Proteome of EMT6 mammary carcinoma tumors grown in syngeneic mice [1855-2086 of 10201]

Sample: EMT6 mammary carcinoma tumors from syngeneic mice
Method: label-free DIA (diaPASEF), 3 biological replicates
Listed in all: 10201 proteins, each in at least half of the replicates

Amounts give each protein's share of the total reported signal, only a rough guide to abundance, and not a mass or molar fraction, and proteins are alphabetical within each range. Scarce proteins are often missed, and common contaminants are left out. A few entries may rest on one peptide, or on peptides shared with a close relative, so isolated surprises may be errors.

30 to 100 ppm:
{"gene_name": "Aaas", "description": "Aladin"}
{"gene_name": "Abhd12", "description": "Lysophosphatidylserine lipase ABHD12"}
{"gene_name": "Abhd16a", "description": "Phosphatidylserine lipase ABHD16A"}
{"gene_name": "Acadvl", "description": "Very long-chain specific acyl-CoA dehydrogenase, mitochondrial"}
{"gene_name": "Adam10", "description": "Disintegrin and metalloproteinase domain-containing protein 10"}
{"gene_name": "Afg3l2", "description": "Mitochondrial inner membrane m-AAA protease component AFG3L2"}
{"gene_name": "Aif1", "description": "Allograft inflammatory factor 1"}
{"gene_name": "Aifm1", "description": "Apoptosis-inducing factor 1, mitochondrial"}
{"gene_name": "Aldh7a1", "description": "Alpha-aminoadipic semialdehyde dehydrogenase"}
{"gene_name": "Aldoc", "description": "Fructose-bisphosphate aldolase C"}
{"gene_name": "Anks1a", "description": "Ankyrin repeat and SAM domain-containing protein 1A"}
{"gene_name": "Ano6", "description": "Anoctamin-6"}
{"gene_name": "Ap1s1", "description": "AP-1 complex subunit sigma-1A"}
{"gene_name": "Ap3m1", "description": "AP-3 complex subunit mu-1"}
{"gene_name": "Apbb1ip", "description": "Amyloid beta A4 precursor protein-binding family B member 1-interacting protein"}
{"gene_name": "Apobec3", "description": "DNA dC->dU-editing enzyme APOBEC-3"}
{"gene_name": "Apoc1", "description": "Apolipoprotein C-I"}
{"gene_name": "Apoc3", "description": "Apolipoprotein C-III"}
{"gene_name": "Arfgef2", "description": "Brefeldin A-inhibited guanine nucleotide-exchange protein 2"}
{"gene_name": "Arfgef3", "description": "Brefeldin A-inhibited guanine nucleotide-exchange protein 3"}
{"gene_name": "Arglu1", "description": "Arginine and glutamate-rich protein 1"}
{"gene_name": "Arhgap17", "description": "Rho GTPase-activating protein 17"}
{"gene_name": "Armc10", "description": "Armadillo repeat-containing protein 10"}
{"gene_name": "Arsb", "description": "Arylsulfatase B"}
{"gene_name": "Atp12a", "description": "Potassium-transporting ATPase alpha chain 2"}
{"gene_name": "Atp13a1", "description": "Endoplasmic reticulum transmembrane helix translocase"}
{"gene_name": "Atp2a3", "description": "Sarcoplasmic/endoplasmic reticulum calcium ATPase 3"}
{"gene_name": "Atp5mk", "description": "ATP synthase F(0) complex subunit k, mitochondrial"}
{"gene_name": "Atp6v1c1", "description": "V-type proton ATPase subunit C 1"}
{"gene_name": "Atxn2l", "description": "Ataxin-2-like protein"}
{"gene_name": "Basp1", "description": "Brain acid soluble protein 1"}
{"gene_name": "Bclaf1", "description": "Bcl-2-associated transcription factor 1"}
{"gene_name": "Bid", "description": "BH3-interacting domain death agonist"}
{"gene_name": "Bles03", "description": "UPF0696 protein C11orf68 homolog"}
{"gene_name": "Blmh", "description": "Bleomycin hydrolase"}
{"gene_name": "Bnip1", "description": "Vesicle transport protein SEC20"}
{"gene_name": "Bop1", "description": "Ribosome biogenesis protein BOP1"}
{"gene_name": "C1qc", "description": "Complement C1q subcomponent subunit C"}
{"gene_name": "C8a", "description": "Complement component C8 alpha chain"}
{"gene_name": "Cadm1", "description": "Cell adhesion molecule 1"}
{"gene_name": "Carm1", "description": "Histone-arginine methyltransferase CARM1"}
{"gene_name": "Ccdc47", "description": "PAT complex subunit CCDC47"}
{"gene_name": "Cdk4", "description": "Cyclin-dependent kinase 4"}
{"gene_name": "Cdk5", "description": "Cyclin-dependent kinase 5"}
{"gene_name": "Chmp1b1", "description": "Charged multivesicular body protein 1B1"}
{"gene_name": "Chmp1b2", "description": "Charged multivesicular body protein 1B2"}
{"gene_name": "Chrna4", "description": "Neuronal acetylcholine receptor subunit alpha-4"}
{"gene_name": "Cisd2", "description": "CDGSH iron-sulfur domain-containing protein 2"}
{"gene_name": "Clpp", "description": "ATP-dependent Clp protease proteolytic subunit, mitochondrial"}
{"gene_name": "Cmtm7", "description": "CKLF-like MARVEL transmembrane domain-containing protein 7"}
{"gene_name": "Cnot1", "description": "CCR4-NOT transcription complex subunit 1"}
{"gene_name": "Cnpy4", "description": "Protein canopy homolog 4"}
{"gene_name": "Coasy", "description": "Bifunctional coenzyme A synthase"}
{"gene_name": "Copg2", "description": "Coatomer subunit gamma-2"}
{"gene_name": "Cops5", "description": "COP9 signalosome complex subunit 5"}
{"gene_name": "Crat", "description": "Carnitine O-acetyltransferase"}
{"gene_name": "Cul1", "description": "Cullin-1"}
{"gene_name": "Cuta", "description": "Protein CutA"}
{"gene_name": "Cyb5r1", "description": "NADH-cytochrome b5 reductase 1"}
{"gene_name": "Cybc1", "description": "Cytochrome b-245 chaperone 1"}
{"gene_name": "Ddi2", "description": "Protein DDI1 homolog 2"}
{"gene_name": "Ddx42", "description": "ATP-dependent RNA helicase DDX42"}
{"gene_name": "Dgkh", "description": "Diacylglycerol kinase eta"}
{"gene_name": "Dhodh", "description": "Dihydroorotate dehydrogenase (quinone), mitochondrial"}
{"gene_name": "Dlg1", "description": "Disks large homolog 1"}
{"gene_name": "Dysf", "description": "Dysferlin"}
{"gene_name": "Ech1", "description": "Delta(3,5)-Delta(2,4)-dienoyl-CoA isomerase, mitochondrial"}
{"gene_name": "Echdc2", "description": "Enoyl-CoA hydratase domain-containing protein 2, mitochondrial"}
{"gene_name": "Egfr", "description": "Epidermal growth factor receptor"}
{"gene_name": "Eif1ax", "description": "Eukaryotic translation initiation factor 1A, X-chromosomal"}
{"gene_name": "Eif2b5", "description": "Translation initiation factor eIF2B subunit epsilon"}
{"gene_name": "Eif4b", "description": "Eukaryotic translation initiation factor 4B"}
{"gene_name": "Enpp1", "description": "Ectonucleotide pyrophosphatase/phosphodiesterase family member 1"}
{"gene_name": "Eps15l1", "description": "Epidermal growth factor receptor substrate 15-like 1"}
{"gene_name": "Erbb2", "description": "Receptor tyrosine-protein kinase erbB-2"}
{"gene_name": "Ezr", "description": "Ezrin"}
{"gene_name": "Fads1", "description": "Acyl-CoA (8-3)-desaturase"}
{"gene_name": "Far1", "description": "Fatty acyl-CoA reductase 1"}
{"gene_name": "Fbln1", "description": "Fibulin-1"}
{"gene_name": "Flot2", "description": "Flotillin-2"}
{"gene_name": "Galns", "description": "N-acetylgalactosamine-6-sulfatase"}
{"gene_name": "Galnt1", "description": "Polypeptide N-acetylgalactosaminyltransferase 1"}
{"gene_name": "Galnt11", "description": "Polypeptide N-acetylgalactosaminyltransferase 11"}
{"gene_name": "Gatd3", "description": "Glutamine amidotransferase-like class 1 domain-containing protein 3, mitochondrial"}
{"gene_name": "Gng2", "description": "Guanine nucleotide-binding protein G(I)/G(S)/G(O) subunit gamma-2"}
{"gene_name": "Gng5", "description": "Guanine nucleotide-binding protein G(I)/G(S)/G(O) subunit gamma-5"}
{"gene_name": "Gnpda1", "description": "Glucosamine-6-phosphate deaminase 1"}
{"gene_name": "Grhpr", "description": "Glyoxylate reductase/hydroxypyruvate reductase"}
{"gene_name": "Gspt1", "description": "Eukaryotic peptide chain release factor GTP-binding subunit ERF3A"}
{"gene_name": "Gsta3", "description": "Glutathione S-transferase A3"}
{"gene_name": "Gstm5", "description": "Glutathione S-transferase Mu 5"}
{"gene_name": "Gtf2b", "description": "Transcription initiation factor IIB"}
{"gene_name": "Gtpbp4", "description": "GTP-binding protein 4"}
{"gene_name": "Hat1", "description": "Histone acetyltransferase type B catalytic subunit"}
{"gene_name": "Hbb-y", "description": "Hemoglobin subunit epsilon-Y2"}
{"gene_name": "Hexa", "description": "Beta-hexosaminidase subunit alpha"}
{"gene_name": "Hsd17b7", "description": "3-keto-steroid reductase/17-beta-hydroxysteroid dehydrogenase 7"}
{"gene_name": "Hspa13", "description": "Heat shock 70 kDa protein 13"}
{"gene_name": "Hspbp1", "description": "Hsp70-binding protein 1"}
{"gene_name": "Ifi44", "description": "Interferon-induced protein 44"}
{"gene_name": "Ighg2a", "description": "Immunoglobulin heavy constant gamma 2A"}
{"gene_name": "Iigp1", "description": "Interferon-inducible GTPase 1"}
{"gene_name": "Ikbip", "description": "Inhibitor of nuclear factor kappa-B kinase-interacting protein"}
{"gene_name": "Inava", "description": "Innate immunity activator protein"}
{"gene_name": "Inhca", "description": "Inhibitor of carbonic anhydrase"}
{"gene_name": "Irf2bp2", "description": "Interferon regulatory factor 2-binding protein 2"}
{"gene_name": "Isoc1", "description": "Isochorismatase domain-containing protein 1"}
{"gene_name": "Kank2", "description": "KN motif and ankyrin repeat domain-containing protein 2"}
{"gene_name": "Kdelr2", "description": "ER lumen protein-retaining receptor 2"}
{"gene_name": "Kif2a", "description": "Kinesin-like protein KIF2A"}
{"gene_name": "Kif3a", "description": "Kinesin-like protein KIF3A"}
{"gene_name": "Larp1", "description": "La-related protein 1"}
{"gene_name": "Ldlr", "description": "Low-density lipoprotein receptor"}
{"gene_name": "Lsm2", "description": "U6 snRNA-associated Sm-like protein LSm2"}
{"gene_name": "Lsm4", "description": "U6 snRNA-associated Sm-like protein LSm4"}
{"gene_name": "Lsm6", "description": "U6 snRNA-associated Sm-like protein LSm6"}
{"gene_name": "Lss", "description": "Lanosterol synthase"}
{"gene_name": "Lypla1", "description": "Acyl-protein thioesterase 1"}
{"gene_name": "Map2k1", "description": "Dual specificity mitogen-activated protein kinase kinase 1"}
{"gene_name": "Mgat2", "description": "Alpha-1,6-mannosyl-glycoprotein 2-beta-N-acetylglucosaminyltransferase"}
{"gene_name": "Msmo1", "description": "Methylsterol monooxygenase 1"}
{"gene_name": "Msr1", "description": "Macrophage scavenger receptor types I and II"}
{"gene_name": "Mta3", "description": "Metastasis-associated protein MTA3"}
{"gene_name": "Mtch1", "description": "Mitochondrial carrier homolog 1"}
{"gene_name": "Mycbp", "description": "c-Myc-binding protein"}
{"gene_name": "Myl11", "description": "Myosin regulatory light chain 11"}
{"gene_name": "Myl9", "description": "Myosin regulatory light polypeptide 9"}
{"gene_name": "Myo5a", "description": "Unconventional myosin-Va"}
{"gene_name": "Napg", "description": "Gamma-soluble NSF attachment protein"}
{"gene_name": "Ndufa11", "description": "NADH dehydrogenase [ubiquinone] 1 alpha subcomplex subunit 11"}
{"gene_name": "Ndufb6", "description": "NADH dehydrogenase [ubiquinone] 1 beta subcomplex subunit 6"}
{"gene_name": "Nfix", "description": "Nuclear factor 1 X-type"}
{"gene_name": "Nid1", "description": "Nidogen-1"}
{"gene_name": "Nifk", "description": "MKI67 FHA domain-interacting nucleolar phosphoprotein"}
{"gene_name": "Nipsnap3b", "description": "Protein NipSnap homolog 3B"}
{"gene_name": "Nit2", "description": "Omega-amidase NIT2"}
{"gene_name": "Nod2", "description": "Nucleotide-binding oligomerization domain-containing protein 2"}
{"gene_name": "Npm3", "description": "Nucleoplasmin-3"}
{"gene_name": "Nqo2", "description": "Ribosyldihydronicotinamide dehydrogenase [quinone]"}
{"gene_name": "Nrbp1", "description": "Nuclear receptor-binding protein"}
{"gene_name": "Nudcd2", "description": "NudC domain-containing protein 2"}
{"gene_name": "Nup43", "description": "Nucleoporin Nup43"}
{"gene_name": "Nup98", "description": "Nuclear pore complex protein Nup98-Nup96"}
{"gene_name": "Ociad1", "description": "OCIA domain-containing protein 1"}
{"gene_name": "Oga", "description": "Protein O-GlcNAcase"}
{"gene_name": "Oxsr1", "description": "Serine/threonine-protein kinase OSR1"}
{"gene_name": "P01806", "description": "Ig heavy chain V region 441"}
{"gene_name": "P10404", "description": "MLV-related proviral Env polyprotein"}
{"gene_name": "Pabpn1", "description": "Polyadenylate-binding protein 2"}
{"gene_name": "Papss1", "description": "Bifunctional 3'-phosphoadenosine 5'-phosphosulfate synthase 1"}
{"gene_name": "Pcca", "description": "Propionyl-CoA carboxylase alpha chain, mitochondrial"}
{"gene_name": "Pcmt1", "description": "Protein-L-isoaspartate(D-aspartate) O-methyltransferase"}
{"gene_name": "Pdcd10", "description": "Programmed cell death protein 10"}
{"gene_name": "Pde6b", "description": "Rod cGMP-specific 3',5'-cyclic phosphodiesterase subunit beta"}
{"gene_name": "Pdhx", "description": "Pyruvate dehydrogenase protein X component, mitochondrial"}
{"gene_name": "Pdia5", "description": "Protein disulfide-isomerase A5"}
{"gene_name": "Pdxdc1", "description": "Pyridoxal-dependent decarboxylase domain-containing protein 1"}
{"gene_name": "Pdxk", "description": "Pyridoxal kinase"}
{"gene_name": "Pepd", "description": "Xaa-Pro dipeptidase"}
{"gene_name": "Pes1", "description": "Pescadillo homolog"}
{"gene_name": "Piwil4", "description": "Piwi-like protein 4"}
{"gene_name": "Plbd2", "description": "Putative phospholipase B-like 2"}
{"gene_name": "Plin3", "description": "Perilipin-3"}
{"gene_name": "Plscr1", "description": "Phospholipid scramblase 1"}
{"gene_name": "Pnn", "description": "Pinin"}
{"gene_name": "Pnpt1", "description": "Polyribonucleotide nucleotidyltransferase 1, mitochondrial"}
{"gene_name": "Pon2", "description": "Serum paraoxonase/arylesterase 2"}
{"gene_name": "Ppp2ca", "description": "Serine/threonine-protein phosphatase 2A catalytic subunit alpha isoform"}
{"gene_name": "Prc1", "description": "Protein regulator of cytokinesis 1"}
{"gene_name": "Prpf38a", "description": "Pre-mRNA-splicing factor 38A"}
{"gene_name": "Prpsap2", "description": "Phosphoribosyl pyrophosphate synthase-associated protein 2"}
{"gene_name": "Psmd9", "description": "26S proteasome non-ATPase regulatory subunit 9"}
{"gene_name": "Ptpn1", "description": "Tyrosine-protein phosphatase non-receptor type 1"}
{"gene_name": "Ptprd", "description": "Receptor-type tyrosine-protein phosphatase delta"}
{"gene_name": "Ptrh2", "description": "Peptidyl-tRNA hydrolase 2, mitochondrial"}
{"gene_name": "Pura", "description": "Transcriptional activator protein Pur-alpha"}
{"gene_name": "Rab4b", "description": "Ras-related protein Rab-4B"}
{"gene_name": "Ranbp3", "description": "Ran-binding protein 3"}
{"gene_name": "Rcn2", "description": "Reticulocalbin-2"}
{"gene_name": "Rgs22", "description": "Regulator of G-protein signaling 22"}
{"gene_name": "Rida", "description": "2-iminobutanoate/2-iminopropanoate deaminase"}
{"gene_name": "Rnps1", "description": "RNA-binding protein with serine-rich domain 1"}
{"gene_name": "Rpa1", "description": "Replication protein A 70 kDa DNA-binding subunit"}
{"gene_name": "Rps29", "description": "Small ribosomal subunit protein uS14"}
{"gene_name": "Rrp9", "description": "U3 small nucleolar RNA-interacting protein 2"}
{"gene_name": "Rrs1", "description": "Ribosome biogenesis regulatory protein homolog"}
{"gene_name": "Saa4", "description": "Serum amyloid A-4 protein"}
{"gene_name": "Sae1", "description": "SUMO-activating enzyme subunit 1"}
{"gene_name": "Safb2", "description": "Scaffold attachment factor B2"}
{"gene_name": "Scamp3", "description": "Secretory carrier-associated membrane protein 3"}
{"gene_name": "Scpep1", "description": "Retinoid-inducible serine carboxypeptidase"}
{"gene_name": "Selenof", "description": "Selenoprotein F"}
{"gene_name": "Serpind1", "description": "Heparin cofactor 2"}
{"gene_name": "Sf3a2", "description": "Splicing factor 3A subunit 2"}
{"gene_name": "Sf3b4", "description": "Splicing factor 3B subunit 4"}
{"gene_name": "Slc35b2", "description": "Adenosine 3'-phospho 5'-phosphosulfate transporter 1"}
{"gene_name": "Slk", "description": "STE20-like serine/threonine-protein kinase"}
{"gene_name": "Smc3", "description": "Structural maintenance of chromosomes protein 3"}
{"gene_name": "Snap23", "description": "Synaptosomal-associated protein 23"}
{"gene_name": "Snrpc", "description": "U1 small nuclear ribonucleoprotein C"}
{"gene_name": "Sntb2", "description": "Beta-2-syntrophin"}
{"gene_name": "Sqor", "description": "Sulfide:quinone oxidoreductase, mitochondrial"}
{"gene_name": "Stat6", "description": "Signal transducer and transcription activator 6"}
{"gene_name": "Stk24", "description": "Serine/threonine-protein kinase 24"}
{"gene_name": "Tagln", "description": "Transgelin"}
{"gene_name": "Tars3", "description": "Threonine--tRNA ligase 2, cytoplasmic"}
{"gene_name": "Tial1", "description": "Nucleolysin TIAR"}
{"gene_name": "Tjp1", "description": "Tight junction protein 1"}
{"gene_name": "Tmbim6", "description": "Bax inhibitor 1"}
{"gene_name": "Tmed4", "description": "Transmembrane emp24 domain-containing protein 4"}
{"gene_name": "Tmem106b", "description": "Transmembrane protein 106B"}
{"gene_name": "Tmem165", "description": "Putative divalent cation/proton antiporter TMEM165"}
{"gene_name": "Tmem87a", "description": "Transmembrane protein 87A"}
{"gene_name": "Tmsb10", "description": "Thymosin beta-10"}
{"gene_name": "Tnpo3", "description": "Transportin-3"}
{"gene_name": "Top2a", "description": "DNA topoisomerase 2-alpha"}
{"gene_name": "Tra2b", "description": "Transformer-2 protein homolog beta"}
{"gene_name": "Triobp", "description": "TRIO and F-actin-binding protein"}
{"gene_name": "Trnt1", "description": "CCA tRNA nucleotidyltransferase 1, mitochondrial"}
{"gene_name": "Troap", "description": "Tastin"}
{"gene_name": "U2af1l4", "description": "Splicing factor U2AF 26 kDa subunit"}
{"gene_name": "Ubr5", "description": "E3 ubiquitin-protein ligase UBR5"}
{"gene_name": "Uchl5", "description": "Ubiquitin carboxyl-terminal hydrolase isozyme L5"}
{"gene_name": "Ufm1", "description": "Ubiquitin-fold modifier 1"}
{"gene_name": "Ugt1a6", "description": "UDP-glucuronosyltransferase 1A6"}
{"gene_name": "Usp47", "description": "Ubiquitin carboxyl-terminal hydrolase 47"}
{"gene_name": "Usp7", "description": "Ubiquitin carboxyl-terminal hydrolase 7"}
{"gene_name": "Vps25", "description": "Vacuolar protein-sorting-associated protein 25"}
{"gene_name": "Wdr26", "description": "WD repeat-containing protein 26"}
{"gene_name": "Wdr77", "description": "Methylosome protein WDR77"}
{"gene_name": "Wnk1", "description": "Serine/threonine-protein kinase WNK1"}
{"gene_name": "Ythdf3", "description": "YTH domain-containing family protein 3"}